L-threonate dehydrogenase (ltnD) in Escherichia coli

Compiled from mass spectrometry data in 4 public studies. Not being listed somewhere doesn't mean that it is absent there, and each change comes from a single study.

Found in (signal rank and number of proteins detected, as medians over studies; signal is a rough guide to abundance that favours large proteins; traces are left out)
- biofilm (Proteus mirabilis with Escherichia coli with Enterococcus faecalis) | no. 730 of 5700 (1 study)
- cultured cells | no. 1300 of 1900 (1 study)
- biofilm (Proteus mirabilis with Escherichia coli) | no. 2300 of 5300 (1 study)
- biofilm | no. 1700 of 2500 (1 study)

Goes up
- human serum vs RPMI medium, 2 h, in Escherichia coli clinical strain MS14384 cells: 3.3x (n=6)

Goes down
- corramycin (0.125x MIC) vs DMSO, in Escherichia coli ATCC 25922 cells grown in LB to early stationary phase: quantified only in DMSO control (n=4)